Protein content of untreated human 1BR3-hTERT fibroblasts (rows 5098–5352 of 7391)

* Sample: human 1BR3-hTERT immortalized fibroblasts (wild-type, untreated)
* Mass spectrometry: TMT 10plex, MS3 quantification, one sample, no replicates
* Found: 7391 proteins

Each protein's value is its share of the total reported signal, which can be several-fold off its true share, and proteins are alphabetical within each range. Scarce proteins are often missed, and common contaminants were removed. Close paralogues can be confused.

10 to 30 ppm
sn-1-specific diacylglycerol lipase ABHD11 (ABHD11); Acyl-coenzyme A thioesterase 8 (ACOT8); Activin receptor type-1 (ACVR1); Ferroptosis suppressor protein 1 (AIFM2); AFG2-interacting ribosome maturation factor (AIRIM); Retinaldehyde dehydrogenase 3 (ALDH1A3); Angiomotin-like protein 2 (AMOTL2); Anaphase-promoting complex subunit 5 (ANAPC5); Ankyrin repeat domain-containing protein 26 (ANKRD26).
Ankyrin repeat domain-containing protein 40 (ANKRD40); Ankyrin repeat domain-containing protein 50 (ANKRD50); Serine/threonine-protein phosphatase 6 regulatory ankyrin repeat subunit C (ANKRD52); Ankyrin repeat and SAM domain-containing protein 1A (ANKS1A); Anthrax toxin receptor 1 (ANTXR1); Amyloid-beta A4 precursor protein-binding family A member 1 (APBA1); Amyloid beta precursor protein binding family B member 1 (APBB1); Serine/threonine-protein kinase A-Raf (ARAF); Rho GTPase-activating protein 31 (ARHGAP31).
ADP-ribosylation factor-like protein 6-interacting protein 1 (ARL6IP1); Histone chaperone ASF1A (ASF1A); Cell death regulator Aven (AVEN); 5-azacytidine-induced protein 2 (AZI2); Beta-1,4-galactosyltransferase 4 (B4GALT4); Branched-chain alpha-ketoacid dehydrogenase kinase (BCKDK); BET1 homolog (BET1); BRD4-interacting chromatin-remodeling complex-associated protein (BICRA); Polycomb complex protein BMI-1 (BMI1).
Peregrin (BRPF1); UPF0235 protein C15orf40 (C15orf40); UPF0489 protein C5orf22 (C5orf22); Uncharacterized protein C6orf132 (C6orf132); Caspase-6 (CASP6); E3 ubiquitin-protein ligase Hakai (CBLL1); G2/mitotic-specific cyclin-B2 (CCNB2); Cyclin-D1-binding protein 1 (CCNDBP1); Cell division cycle protein 20 homolog (CDC20).
CDK5 regulatory subunit-associated protein 2 (CDK5RAP2); Cyclin-dependent kinase 4 inhibitor C (CDKN2C); Chromodomain Y-like protein (CDYL); Centromere protein T (CENPT); Centrosomal protein of 89 kDa (CEP89); Cilia- and flagella-associated protein 298 (CFAP298); H(+)/Cl(-) exchange transporter 3 (CLCN3); C-Maf-inducing protein (CMIP); CKLF-like MARVEL transmembrane domain-containing protein 3 (CMTM3).
CB1 cannabinoid receptor-interacting protein 1 (CNRIP1); Collagen alpha-1(II) chain (COL2A1); COMM domain-containing protein 5 (COMMD5); Coordinator of PRMT5 and differentiation stimulator (COPRS); Peroxisomal carnitine O-octanoyltransferase (CROT); CTP synthase 2 (CTPS2); Procathepsin L (CTSL); Cytoplasmic tRNA 2-thiolation protein 1 (CTU1); Homeobox protein cut-like 1 (CUX1).
Plasma membrane ascorbate-dependent reductase CYBRD1 (CYBRD1); Probable ATP-dependent RNA helicase DDX59 (DDX59); DENN domain-containing protein 10 (DENND10); Deubiquitinase DESI2 (DESI2); Diacylglycerol O-acyltransferase 1 (DGAT1); Dehydrogenase/reductase SDR family member 7B (DHRS7B); Endoribonuclease Dicer (DICER1); EARP and GARP complex-interacting protein 1 (EIPR1); ETS-related transcription factor Elf-1 (ELF1).
RNA polymerase II elongation factor ELL (ELL); RNA polymerase II elongation factor ELL2 (ELL2); Elongator complex protein 6 (ELP6); Beta-enolase (ENO3); Ephrin type-B receptor 4 (EPHB4); Epiplakin (EPPK1); DNA excision repair protein ERCC-6 (ERCC6); Ergosterol biosynthetic protein 28 homolog (ERG28); F-box/LRR-repeat protein 12 (FBXL12).
F-box only protein 7 (FBXO7); Fasciculation and elongation protein zeta-2 (FEZ2); FLYWCH family member 2 (FLYWCH2); Forkhead box protein K2 (FOXK2); Frizzled-2 (FZD2); Frizzled-6 (FZD6); Polypeptide N-acetylgalactosaminyltransferase 10 (GALNT10); GAS2-like protein 3 (GAS2L3); Glutathione hydrolase 7 (GGT7).
DNA replication complex GINS protein PSF1 (GINS1); Glutaredoxin-1 (GLRX); Glucocorticoid modulatory element-binding protein 1 (GMEB1); Geminin (GMNN); Glucosamine-6-phosphate deaminase 2 (GNPDA2); Retinoic acid-induced protein 3 (GPRC5A); Glutathione peroxidase 7 (GPX7); Glutathione S-transferase Mu 4 (GSTM4); Glutathione S-transferase theta-2B (GSTT2B).
Putative GTP-binding protein 6 (GTPBP6); Haloacid dehalogenase-like hydrolase domain-containing protein 2 (HDHD2); Probable helicase with zinc finger domain (HELZ); Heparan-alpha-glucosaminide N-acetyltransferase (HGSNAT); SWI/SNF-related matrix-associated actin-dependent regulator of chromatin subfamily E member 1-related (HMG20B); Interferon gamma receptor 1 (IFNGR1); Insulin-like growth factor-binding protein 4 (IGFBP4); Inosine-5'-monophosphate dehydrogenase 1 (IMPDH1); Inositol polyphosphate-5-phosphatase A (INPP5A).
Integrator complex subunit 9 (INTS9); Inositol hexakisphosphate kinase 1 (IP6K1); Interferon regulatory factor 9 (IRF9); E3 ubiquitin-protein ligase Jade-2 (JADE2); Protein JTB (JTB); ER lumen protein-retaining receptor 3 (KDELR3); Krueppel-like factor 16 (KLF16); Kelch-like protein 22 (KLHL22); Keratin, type II cytoskeletal 8 (KRT8).
Protein KTI12 homolog (KTI12); Leucine carboxyl methyltransferase 1 (LCMT1); DNA ligase 4 (LIG4); VIP36-like protein (LMAN2L); Lysophosphatidic acid receptor 1 (LPAR1); Lysophospholipid acyltransferase LPCAT4 (LPCAT4); Acyl-CoA:lysophosphatidylglycerol acyltransferase 1 (LPGAT1); Phosphatidate phosphatase LPIN1 (LPIN1); Leucine-rich repeat-containing protein 42 (LRRC42).
ADP-ribose glycohydrolase MACROD1 (MACROD1); Melanoma-associated antigen B4 (MAGEB4); MARVEL domain-containing protein 1 (MARVELD1); Mediator of RNA polymerase II transcription subunit 20 (MED20); Mediator of RNA polymerase II transcription subunit 25 (MED25); MICAL-like protein 2 (MICALL2); Ubiquitin carboxyl-terminal hydrolase MINDY-3 (MINDY3); E3 ubiquitin-protein ligase makorin-1 (MKRN1); Myeloid leukemia factor 2 (MLF2).
Multiple myeloma tumor-associated protein 2 (MMTAG2); Large ribosomal subunit protein bL35m (MRPL35); Large ribosomal subunit protein mL43 (MRPL43); Myocardin-related transcription factor A (MRTFA); Mitochondrial amidoxime reducing component 2 (MTARC2); Myotubularin-related protein 10 (MTMR10); N-alpha-acetyltransferase 16, NatA auxiliary subunit (NAA16); N-alpha-acetyltransferase 38, NatC auxiliary subunit (NAA38); Alpha-N-acetylglucosaminidase (NAGLU).
Negative regulator of P-body association (NBDY); Sialidase-1 (NEU1); Neurofascin (NFASC); Nuclear factor of activated T-cells 5 (NFAT5); Peptide-N(4)-(N-acetyl-beta-glucosaminyl)asparagine amidase (NGLY1); Nucleoside diphosphate kinase 3 (NME3); Olfactomedin-like protein 2B (OLFML2B); tRNA N6-adenosine threonylcarbamoyltransferase, mitochondrial (OSGEPL1); Prolyl 3-hydroxylase 2 (P3H2).
Protein mono-ADP-ribosyltransferase PARP10 (PARP10); Protocadherin gamma-A9 (PCDHGA9); Protocadherin gamma-B7 (PCDHGB7); Polyhomeotic-like protein 3 (PHC3); PHD finger protein 21A (PHF21A); Phosphatidylinositol 4,5-bisphosphate 3-kinase catalytic subunit delta isoform (PIK3CD); Phosphatidylinositol 5-phosphate 4-kinase type-2 beta (PIP4K2B); Urokinase-type plasminogen activator (PLAU); Pleckstrin homology domain-containing family B member 2 (PLEKHB2).
Phospholipid scramblase 1 (PLSCR1); Phosphomevalonate kinase (PMVK); Pyridoxine-5'-phosphate oxidase (PNPO); Protein O-linked-mannose beta-1,2-N-acetylglucosaminyltransferase 1 (POMGNT1); Serine/threonine-protein phosphatase 6 regulatory subunit 2 (PPP6R2); PR domain zinc finger protein 10 (PRDM10); Serine/threonine-protein kinase D1 (PRKD1); Protein arginine N-methyltransferase 7 (PRMT7); Polypyrimidine tract-binding protein 3 (PTBP3).
Glutamine and serine-rich protein 1 (QSER1); Ras-related protein Rab-24 (RAB24); Ras-related protein Rab-7L1 (RAB29); Ras-related protein Rab-43 (RAB43); RanBP-type and C3HC4-type zinc finger-containing protein 1 (RBCK1); Retinoblastoma-like protein 1 (RBL1); Regulator of G-protein signaling 10 (RGS10); Regulator of MON1-CCZ1 complex (RMC1); E3 ubiquitin-protein ligase RNF167 (RNF167).
E3 ubiquitin-protein ligase RING2 (RNF2); RNA-binding protein with serine-rich domain 1 (RNPS1); Ribosomal protein S6 kinase beta-1 (RPS6KB1); Probable ribosome biogenesis protein RLP24 (RSL24D1); Retrotransposon Gag-like protein 8C (RTL8C); RING1 and YY1-binding protein (RYBP); SAC3 domain-containing protein 1 (SAC3D1); Secernin-2 (SCRN2); Selenocysteine insertion sequence-binding protein 2-like (SECISBP2L).
Selenoprotein K (SELENOK); Serine incorporator 3 (SERINC3); Sestrin-1 (SESN1); SEC14 domain and spectrin repeat-containing protein 1 (SESTD1); Protein Shroom3 (SHROOM3); Monocarboxylate transporter 8 (SLC16A2); Neutral amino acid transporter A (SLC1A4); Solute carrier family 25 member 16 (SLC25A16); Solute carrier family 25 member 32 (SLC25A32).
Sodium/calcium exchanger 1 (SLC8A1); Sodium/hydrogen exchanger 7 (SLC9A7); Nonsense-mediated mRNA decay factor SMG7 (SMG7); Protein-lysine N-trimethyltransferase SMYD5 (SMYD5); Spindlin interactor and repressor of chromatin-binding protein (SPINDOC); Protein spinster homolog 1 (SPNS1); Spectrin beta chain, non-erythrocytic 4 (SPTBN4); Sterol regulatory element-binding protein 1 (SREBF1); Serglycin (SRGN).
Stromal interaction molecule 2 (STIM2); Serine/threonine-protein kinase 38 (STK38); Serine/threonine-protein kinase 38-like (STK38L); Syntaxin-8 (STX8); Syntaxin-binding protein 5 (STXBP5); Sin3 histone deacetylase corepressor complex component SDS3 (SUDS3); Transforming acidic coiled-coil-containing protein 2 (TACC2); Transcription initiation factor TFIID subunit 12 (TAF12); Transcription initiation factor TFIID subunit 9 (TAF9).
Protein TANC2 (TANC2); Protein TASOR 2 (TASOR2); Trichoplein keratin filament-binding protein (TCHP); Terminal nucleotidyltransferase 4B (TENT4B); Alpha-globin transcription factor CP2 (TFCP2); Thiamine-triphosphatase (THTPA); Mitochondrial import inner membrane translocase subunit Tim29 (TIMM29); Complex I assembly factor TIMMDC1, mitochondrial (TIMMDC1); Transmembrane and coiled-coil domain-containing protein 4 (TMCO4).
Transmembrane protein 223 (TMEM223); Membralin (TMEM259); Transmembrane protein 87B (TMEM87B); Thioredoxin-related transmembrane protein 4 (TMX4); DNA topoisomerase 2-binding protein 1 (TOPBP1); Protein-tyrosine sulfotransferase 1 (TPST1); tRNA-splicing endonuclease subunit Sen2 (TSEN2); Tetraspanin-3 (TSPAN3); Tetraspanin-31 (TSPAN31).
18S rRNA aminocarboxypropyltransferase (TSR3); Tetratricopeptide repeat protein 13 (TTC13); Transcription termination factor 1 (TTF1); Twist-related protein 2 (TWIST2); Ubiquitin-conjugating enzyme E2 L5 (UBE2L5); Ubiquitin/ISG15-conjugating enzyme E2 L6 (UBE2L6); Ubiquitin-like protein 3 (UBL3); Ubinuclein-1 (UBN1); Ubiquitin carboxyl-terminal hydrolase isozyme L1 (UCHL1).
Cytochrome b-c1 complex subunit 9 (UQCR10); Ubiquitin carboxyl-terminal hydrolase 25 (USP25); Protein UXT (UXT); Vascular endothelial zinc finger 1 (VEZF1); Intermembrane lipid transfer protein VPS13A (VPS13A); Vacuolar protein sorting-associated protein 54 (VPS54); WD repeat-containing protein 37 (WDR37); WD repeat-containing protein 89 (WDR89); WD and tetratricopeptide repeats protein 1 (WDTC1).
WAS/WASL-interacting protein family member 1 (WIPF1); Bifunctional 3'-5' exonuclease/ATP-dependent helicase WRN (WRN); Solute carrier family 53 member 1 (XPR1); Xylosyltransferase 1 (XYLT1); Zinc finger CCHC domain-containing protein 17 (ZCCHC17); AN1-type zinc finger protein 1 (ZFAND1); AN1-type zinc finger protein 5 (ZFAND5); Zinc finger FYVE domain-containing protein 21 (ZFYVE21); Zinc finger protein 217 (ZNF217).
Zinc finger protein 32 (ZNF32); Zinc finger protein 460 (ZNF460); Zinc finger HIT domain-containing protein 2 (ZNHIT2).